CL 72:3

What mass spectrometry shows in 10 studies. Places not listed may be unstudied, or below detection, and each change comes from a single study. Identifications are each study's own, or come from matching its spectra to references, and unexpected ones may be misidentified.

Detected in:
- kidney (Mus musculus) [2 studies]
- sciatic nerve (Mus musculus) [2 studies]
- Huh7 cells (Homo sapiens) [1 study]
- blood plasma (Homo sapiens) [1 study]
- GSC 8-11 cells (Homo sapiens) [1 study]
- BT-549 cells (Homo sapiens) [1 study]
- A375 cells (Homo sapiens) [1 study]
- blood plasma (Mus musculus) [1 study]
- retina (Mus musculus) [1 study]
- dorsal root ganglion (Mus musculus) [1 study]
- cultured cells (Mycoplasma mycoides) [1 study]

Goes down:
- left supraspinatus muscle of rats | 10 days after rotator cuff tear vs before tear | 1.6-fold (n=5)